**Eif3d (Eukaryotic translation initiation factor 3 subunit D), Rattus norvegicus**

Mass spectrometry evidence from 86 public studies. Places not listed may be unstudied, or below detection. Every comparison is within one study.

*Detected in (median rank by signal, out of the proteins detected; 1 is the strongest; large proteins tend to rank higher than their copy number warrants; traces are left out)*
• heart primordium  no. 290 of 7200 (1 study)
• primitive heart tube  no. 390 of 7100 (1 study)
• NR8383 macrophages  no. 260 of 1300 (1 study)
• NR8383 cells  no. 480 of 3700 (2 studies, 240 to 710)
• astrocytes  no. 490 of 3700 (1 study)
• INS-1 cells  no. 590 of 5000 (1 study)
• RCS cells  no. 540 of 3400 (1 study)
• INS-1 832/13 cells  no. 540 of 3200 (1 study)
• INS-1E cells  no. 770 of 6300 (2 studies, 760 to 780)
• ovary  no. 540 of 2400 (1 study)
• C6 cells  no. 420 of 1300 (1 study)
• PC12 cells  no. 720 of 3600 (3 studies, 380 to 760)
• cultured neuronal cells  no. 1000 of 6300 (1 study)
• prostate  no. 800 of 3900 (1 study)
• lung  no. 960 of 5100 (3 studies, 930 to 1100)
• thymus  no. 860 of 3800 (1 study)
• oligodendrocyte precursor cells  no. 820 of 3400 (1 study)
• spleen  no. 730 of 2600 (1 study)
• lateral septum  no. 880 of 3800 (1 study)
• R28 cells  no. 940 of 4200 (1 study)
• neurointermediate lobe of pituitary  no. 1300 of 7400 (2 studies, 1100 to 1500)
• testis  no. 840 of 3000 (4 studies, 740 to 990)
• cardiomyocyte-neuron co-culture  no. 780 of 2500 (1 study)
• submandibular gland  no. 1100 of 4700 (1 study)
• cardiomyocytes  no. 1000 of 4000 (3 studies, 890 to 1400)
• heart ventricle  no. 750 of 2100 (1 study)
• bone marrow mesenchymal stromal cells  no. 1500 of 7300 (1 study)
• skeletal muscle  no. 940 of 2600 (2 studies, 930 to 950)
• cardiac fibroblasts  no. 980 of 2800 (1 study)
• right atrium  no. 1500 of 5700 (1 study)
• heart  no. 1300 of 4200 (9 studies, middle half 1300 to 2000)
• liver  no. 1200 of 3400 (11 studies, middle half 1000 to 1500)
• left atrium  no. 1500 of 5600 (1 study)
• kidney  no. 1300 of 4000 (6 studies, 860 to 1600)
• spinal cord  no. 1500 of 5500 (4 studies, 1300 to 2000)
• cortical neurons  no. 1200 of 3300 (2 studies, 1100 to 1300)
• glomerulus  no. 1700 of 6200 (1 study)
• left ventricle  no. 1600 of 5400 (1 study)
• medial amygdala  no. 1500 of 4500 (1 study)
• kidney tubules  no. 1700 of 5900 (1 study)
• colon  no. 960 of 1800 (1 study)
• right ventricle  no. 1700 of 5300 (1 study)
• cerebellum molecular layer  no. 1800 of 5100 (1 study)
• primary hepatocytes  no. 1200 of 2200 (1 study)
• muscle  no. 990 of 1400 (1 study)
• cerebellar white matter  no. 1900 of 4900 (1 study)
• hippocampus  no. 1900 of 4800 (7 studies, 1100 to 2300)
• atrial cardiomyocytes  no. 1800 of 4400 (1 study)
• heart left ventricle  no. 1600 of 3300 (4 studies, 1300 to 1900)
• brain  no. 1600 of 3000 (8 studies, middle half 1400 to 1800)
• nucleus accumbens  no. 2300 of 5900 (2 studies, 1400 to 3100)
• cerebral cortex  no. 1900 of 3900 (1 study)
• spermatids  no. 2000 of 4200 (1 study)
• spermatocytes  no. 2300 of 4300 (1 study)
• frontal cortex  no. 2600 of 5800 (2 studies, 2500 to 2700)
• Sertoli cells  no. 2500 of 4400 (1 study)
• neocortex  no. 2200 of 3300 (1 study)
• trigeminal ganglion  no. 3000 of 4800 (1 study)
• medial prefrontal cortex  no. 2900 of 4500 (1 study)

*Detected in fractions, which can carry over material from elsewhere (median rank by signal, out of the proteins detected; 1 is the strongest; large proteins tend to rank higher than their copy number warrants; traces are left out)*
• INS-1E cells, membranes  no. 510 of 9300 (1 study)
• PC12 cells, culture medium  no. 360 of 1900 (1 study)
• INS-1E cells, cytoplasm  no. 760 of 6800 (1 study)
• INS-1E cells, nucleus  no. 1000 of 9300 (1 study)
• L6 myoblasts, membranes  no. 1200 of 6200 (1 study)

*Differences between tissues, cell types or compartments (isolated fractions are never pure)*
• defect callus with scaffold vs contralateral bone, diabetic rats, 21 days, in femoral bone tissue of rats: 1.4-fold lower (n=4)